Proteins of the midgut of serum-fed Ixodes ricinus nymphs one week after feeding

Nymphs of the castor bean tick, Ixodes ricinus, were fed on an artificial membrane with serum instead of whole blood, and their midguts were dissected one week after they detached. Serum contains no red cells, so these ticks took up no haemoglobin, which is normally their only source of haem because ticks cannot make it themselves. Tick blood digestion happens mainly inside midgut cells, where endocytosed host proteins are broken down by cysteine and aspartic cathepsins and other proteases.

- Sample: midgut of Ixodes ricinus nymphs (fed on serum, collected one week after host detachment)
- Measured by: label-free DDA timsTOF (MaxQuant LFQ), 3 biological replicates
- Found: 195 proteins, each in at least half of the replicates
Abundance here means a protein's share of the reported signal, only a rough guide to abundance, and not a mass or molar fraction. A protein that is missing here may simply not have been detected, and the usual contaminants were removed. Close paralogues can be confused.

A0A131XYL3 (Putative chymotrypsin-c): 14%; A0A131Y0W7 (Glycine cleavage system H protein): 4.7%; V5H0R1 (Putative ml domain protein): 4.2%; A0A131Y6Y7 (Putative serine proteinase inhibitor): 3.4%; A0A131Y5A7 (Putative catalytically inactive chitinase-like lectin): 3.2%; V5H5D1 (Putative secreted protein): 2.7%; cyst1 (Putative cystatin): 2.5%; V5H4S6 (Putative tick til 9): 2.5%; V5HSI0 (Putative farnesoic acid o-methyltransferase): 2.3%; V5HGY8 (Putative alpha crystallins): 2%; A0A0K8RHC8 (Superoxide dismutase): 1.8%.
A0A0K8RLE6 (Putative fatty acid-binding protein fabp): 1.7%; A0A0K8RGT3 (Putative farnesoic acid o-methyltransferase): 1.7%; A0A3S6I186 (Iristatin): 1.6%; V5HDT5 (Putative cathepsin b): 1.4%; ppiA (Peptidyl-prolyl cis-trans isomerase): 1.2%; V5H1L6 (Putative catalytic domain of chitin deacetylase-like protein): 1.2%; A0A131Y5T9 (Putative secreted protein): 1.1%; W8JJG5 (Putative serine proteinase inhibitor): 1.1%; V5HHC0 (Putative secreted protein): 1%; A0A147BRC8 (Prokineticin domain-containing protein): 1%; V5H924 (Mialostatin): 0.99%.
A8D0K2 (Dipeptidyl peptidase 1): 0.94%; A0A147BL00 (Putative catalytically inactive chitinase-like lectin): 0.93%; V5H3E8 (Putative granulin): 0.91%; V5HFD4 (Putative serine protease-like protein): 0.89%; V5GJA7 (Putative midgut cysteine proteinase 2): 0.84%; V5HS41 (Putative tropomyosin): 0.81%; A0A0K8R6Q5 (Putative muscle lim protein isoform a isoform): 0.79%; V5HJX1 (Putative 60 kDa heat shock protein mitochondrial): 0.74%; A0A131XMQ1 (Putative tick til 9): 0.73%; V5H7I8 (Putative ml domain protein): 0.71%, detected in 2 of 3; Fer (Ferritin): 0.7%.
V5HFH8 (Putative conserved secreted protein): 0.67%; A0A6B0V6B7 (Putative tropomyosin): 0.67%; V5IJL0 (Bifunctional purine biosynthesis protein ATIC): 0.57%; V5GZP6 (Putative secreted papa repeat protein): 0.56%; A0A6B0VEL5 (Putative formyltetrahydrofolate dehydrogenase): 0.51%; V5HH59 (Putative secreted protein): 0.51%, detected in 2 of 3; A0A0K8REA0 (Putative cathepsin l-like cysteine proteinase b): 0.51%; A0A0K8RB29 (ATP synthase subunit d, mitochondrial): 0.49%; A0A0K8RIY6 (Putative ciboulot): 0.49%; V5GNQ9 (Putative ml domain-containing protein): 0.49%; A0A131Y8L3 (Putative chymotrypsin inhibitor): 0.47%.
V5I0P4 (Putative death-associated protein): 0.47%; V5HZT0 (Large ribosomal subunit protein P1): 0.47%; A0A131Y974 (Putative regulatory subunit of protein phosphatase 1 ppz1p and subunit of ppcdc): 0.47%; A0A0K8RJB4 (Putative secreted protein): 0.46%, detected in 2 of 3; E3SS15 (Defensin): 0.45%; A0A147BGZ2 (Putative deoxyribonuclease ii): 0.45%; A0A0K8RIU3 (Putative heat shock 70 kDa protein 5): 0.44%; GST1 (Heme-inducible glutathione S-transferase): 0.44%; A0A090X937 (Putative microplusin preprotein): 0.42%; A0A131XUJ4 (Putative elongation factor 1-beta): 0.42%; A0A131Y8N3 (Putative peritrophic membrane chitin binding protein): 0.41%.
A0A0K8R6D3 (Putative c1-tetrahydrofolate synthase): 0.41%; A0A6B0US26 (Putative microplusin): 0.39%; V5H0Y7 (Putative cystatin-2): 0.37%; A0A131Y187 (Inosine-5-monophosphate dehydrogenase): 0.37%; V5IG84 (Putative cuticle protein): 0.35%, detected in 2 of 3; V5GLD3 (Putative trypsin-like serine protease): 0.35%; A0A0K8R7V0 (Putative dna-binding nuclear protein p8): 0.34%, detected in 2 of 3; A0A6B0UTF6 (Putative microplusin): 0.33%, detected in 2 of 3; A0A0K8RL54 (Fructose-bisphosphate aldolase): 0.33%; A0A147BI33 (Putative glutathione s-transferase): 0.33%; V5GZX2 (Putative his-rich 5): 0.32%, detected in 2 of 3.
V5HNL0 (Putative secreted protein): 0.32%; V5GJN1 (Putative vitellogenin-2): 0.32%; V5H340 (Putative vitellogenin-1): 0.31%; V5I1U7 (Putative tropomyosin): 0.31%; A0A0K8RBJ4 (Thioredoxin domain-containing protein 17): 0.31%; V5GNY4 (Putative tick kunitz 80): 0.3%, detected in 2 of 3; A0A0K8R5L2 (Putative secreted protein): 0.3%, detected in 2 of 3; A0A0K8R7L2 (Copper transport protein ATOX1): 0.3%; V5HCK7 (Putative cathepsin d): 0.29%; V5HJY1 (Putative troponin t skeletal muscle): 0.29%; A0A0K8RKN6 (hydroxyacylglutathione hydrolase): 0.29%.
A0A147BPH4 (Putative serine proteinase inhibitor): 0.27%; A0A131XT52 (Putative peritrophic membrane chitin binding protein): 0.26%, detected in 2 of 3; A0A0K8R9P5 (Putative cuticle protein): 0.26%; V5HE67 (Fatty acid synthase): 0.24%; A0A0K8R9F2 (Translationally-controlled tumor protein homolog): 0.24%; V5ICC8 (beta-N-acetylhexosaminidase): 0.24%; A0A131Y9C2 (Putative secreted protein): 0.24%; A0A131XZ18 (ATP synthase subunit beta): 0.24%; A0A131Y7K5 (Putative secreted protein): 0.23%; V5H472 (Putative secreted protein): 0.23%; A0A8F3C463 (AV422): 0.23%, detected in 2 of 3.
A0A0K8RIX4 (Catalase): 0.23%; A0A131XWC4 (Clathrin light chain): 0.22%; A0A147BUI6 (Putative aminopeptidase): 0.22%; B6V3B5 (Glutathione peroxidase): 0.22%; A0A0K8R549 (Putative nadh:ubiquinone oxidoreductase): 0.22%; A0A147BVF8 (Putative d-3-phosphoglycerate dehydrogen): 0.21%; A0A131Y447 (Profilin): 0.2%; V5HMV9 (10 kDa heat shock protein, mitochondrial): 0.2%; A0A0K8RMQ6 (Putative gamma-interferon inducible lysosomal thiol reductase): 0.19%; V5H4S0 (Putative tick til 9): 0.19%; A0A0K8RIZ7 (Putative 8.9 kDa protein): 0.19%, detected in 2 of 3.
A0A147BXB7 (Putative cell adhesion molecule): 0.19%; V5IES6 (Putative peritrophic membrane chitin binding protein): 0.19%, detected in 2 of 3; A0A0K8R9L3 (Large ribosomal subunit protein eL24): 0.18%; A0A131Y0B8 (Putative nucleoside diphosphate-sugar hydrolase of the mutt nudix family): 0.18%; V5HPP9 (Putative alternative splicing factor): 0.18%; V5HYB2 (Putative peritrophic membrane chitin binding protein): 0.18%; A0A0K8R7N7 (Putative cytotoxin-like protein): 0.17%; A0A6B0UXI2 (Putative glycine-rich cell wall structural protein 1.0): 0.17%, detected in 2 of 3; A0A0K8RN83 (Calreticulin): 0.17%; A0A0K8RRB6 (Putative glycine rich protein): 0.17%, detected in 2 of 3; A0A147BMG4 (Putative antigen b membrane protein): 0.17%.
A0A0K8R536 (Putative cuticle protein): 0.16%, detected in 2 of 3; A0A0K8RDX3 (V-type proton ATPase subunit G): 0.16%; V5ID45 (Putative conserved secreted protein): 0.16%; A0A147BE02 (Putative conserved secreted protein): 0.16%, detected in 2 of 3; A0A131Y3G2 (Cytochrome c oxidase subunit 5A, mitochondrial): 0.16%; A0A0K8RLA4 (Putative translation initiation inhibitor): 0.15%; V5HMU2 (Putative 14-3-3 logues): 0.15%; A0A0K8RGE6 (Putative conserved secreted protein): 0.15%; A0A131Y0B6 (Putative myosin class ii heavy chain): 0.15%; A0A131Y0J3 (aldehyde dehydrogenase (NAD(+))): 0.15%; V5I4B8 (Putative myosin heavy chain muscle-like protein): 0.14%.
A0A131Y1Z3 (Putative ubiquinone oxidoreductase ndufs6/13 kDa subunit): 0.14%; A0A0K8RBA1 (Putative thyropin): 0.13%; V5H449 (Putative secreted protein): 0.13%; V5IEY6 (Putative erythrocyte membrane protein 1): 0.13%; A0A131YAM8 (Putative myosin regulatory light chain ef-hand protein): 0.13%; V5IGM5 (Putative tick cistatins 1): 0.12%; A0A0K8RFJ9 (40S ribosomal protein S6): 0.12%; A0A090X7R7 (Succinate--CoA ligase): 0.12%; A0A131Y2B4 (Prohibitin): 0.12%; A0A147BG64 (Putative secreted protein): 0.12%; V5GZA5 (Large ribosomal subunit protein P2): 0.12%.
A0A6B0VAL2 (Putative structural constituent of cuticle): 0.11%, detected in 2 of 3; A0A131Y9N9 (Putative secreted protein): 0.11%; A0A131XQ15 (Putative translation elongation factor 2): 0.11%; A0A6B0VC84 (Putative plasminogen activator inhibitor 1 rna-binding protein): 0.11%; A0A090X9A1 (Putative immuno cystatin): 0.11%, detected in 2 of 3; A0A0K8RFP6 (Putative diacetyl reductase/l-xylulose reductase): 0.1%; V5I554 (GMP synthase (glutamine-hydrolyzing)): 0.1%; V5II49 (Putative cytochrome c oxidase subunit vib isoform 1): 0.1%; V5GM35 (Calsequestrin): 0.1%; A0A131XY70 (Putative aldehyde dehydrogenase): 0.1%, detected in 2 of 3; A0A131Y686 (Putative glutathione s-transferase): 0.1%, detected in 2 of 3.
A0A0K8R7Q8 (Glucose derepression and pre-vacuolar endosome protein): 0.1%; A0A6B0VEJ8 (Putative structural constituent of cuticle): 0.094%, detected in 2 of 3; A0A131Y879 (Putative toll-like receptor 9): 0.094%; A0A131Y060 (ATP synthase subunit alpha): 0.093%; A0A147BGB5 (Putative hsp90 co-chaperone p23): 0.092%; A0A0K8R9H1 (Putative heat shock cognate 70 isoform 1): 0.092%; A0A147BV70 (vesicle-fusing ATPase): 0.09%; V5GJA3 (Putative peritrophic membrane chitin binding protein): 0.088%; A0A0K8RHD9 (PA107): 0.088%, detected in 2 of 3; V5H0H2 (Putative rna-binding protein musashi/mrna cleavage and polyadenylation factor i complex subunit hrp1): 0.079%; A0A131XX37 (Putative peritrophic membrane chitin binding protein): 0.079%, detected in 2 of 3.
A0A131Y342 (Adenosylhomocysteinase): 0.076%, detected in 2 of 3; V5GQC3 (Putative reeler): 0.074%; A0A131YC21 (Calponin): 0.071%; rpl4 (Putative ribosomal protein): 0.071%; A0A090XDF4 (Putative glycine-rich secreted protein 95): 0.071%; A0A131XVS6 (Putative apolipophorin): 0.067%, detected in 2 of 3; V5H1Q0 (Putative sine oculis-related homeobox 6b): 0.066%; A0A131Y5B1 (Putative reeler): 0.066%, detected in 2 of 3; V5H035 (Putative cellular response to hypoxia): 0.066%; A0A131XNF3 (Putative mitochondrial-processing peptidase subunit beta): 0.065%, detected in 2 of 3; A0A0K8RHA6 (Low molecular weight phosphotyrosine protein phosphatase): 0.062%, detected in 2 of 3.
V5H783 (protein-ribulosamine 3-kinase): 0.059%; V5H217 (Beta-hexosaminidase): 0.059%, detected in 2 of 3; V5HES7 (Putative hu li tai shao): 0.058%; V5H1R2 (Aminomethyltransferase): 0.055%, detected in 2 of 3; A0A6B0VEP9 (Putative saposin): 0.054%; A0A0K8RM58 (tRNA selenocysteine-associated protein 1): 0.051%; A0A131XWU6 (Transgelin): 0.051%; V5HHJ9 (Glutamine synthetase): 0.048%, detected in 2 of 3; V5HDX7 (phosphoribosylformylglycinamidine synthase): 0.047%; V5HBA7 (Putative kunitz-type serine protease inhibitor 6): 0.044%, detected in 2 of 3; A0A0K8RNI3 (Putative mitochondrial volatge dependent anion-selective channel): 0.044%.
A0A0K8R9L7 (Sorting nexin-3): 0.044%, detected in 2 of 3; A0A0K8RL09 (Putative glycine rich protein): 0.041%, detected in 2 of 3; V5IJN1 (Putative hydrolytic enzyme of the alpha/beta hydrolase fold): 0.041%, detected in 2 of 3; A0A131XY07 (Putative sulfotransferase): 0.039%, detected in 2 of 3; A0A0K8RJV4 (Protein disulfide-isomerase): 0.038%, detected in 2 of 3; A0A131XZW1 (Malate dehydrogenase): 0.035%; A0A131XUZ0 (Putative 1-hydroxypyrene sulfotransferase): 0.035%, detected in 2 of 3; A0A131Y139 (Carboxylic ester hydrolase): 0.033%, detected in 2 of 3; A0A0K8RCL0 (Phosphoglycerate kinase): 0.033%, detected in 2 of 3; A0A131XWM5 (Putative 3-ketoacyl-coa thiolase mitochondrial): 0.032%, detected in 2 of 3; A0A0K8RFH3 (Triosephosphate isomerase): 0.032%.
A0A6B0VG42 (Putative netrin axonal chemotropic factor): 0.032%, detected in 2 of 3; V5HBF4 (CobW/HypB/UreG nucleotide-binding domain-containing protein): 0.029%, detected in 2 of 3; A0A147BUE8 (Putative cytochrome p450 cyp3/cyp5/cyp6/cyp9 subfamily protein): 0.028%, detected in 2 of 3; V5HBQ1 (ADP-ribosylhydrolase ARH3): 0.027%, detected in 2 of 3; A0A147BSS4 (Putative biotinidase and vanin): 0.027%, detected in 2 of 3; V5HQ82 (Putative tho complex subunit 4): 0.022%; V5IGC7 (Putative actin-binding cytoskeleton protein filamin): 0.015%, detected in 2 of 3; A0A131Y1X7 (Trifunctional purine biosynthetic protein adenosine-3): 0.01%, detected in 2 of 3.

Digestive enzymes and their inhibitors dominate the top of the list, including chymotrypsin-c, cathepsin B, dipeptidyl peptidase 1, midgut cysteine proteinase 2 and a cathepsin L-like proteinase, alongside serine proteinase inhibitors, cystatin, iristatin and mialostatin. Many secreted proteins, ML-domain proteins and chitinase-like lectins are also prominent. Only tick proteins are listed, so leftover host serum proteins in the gut contents are not represented.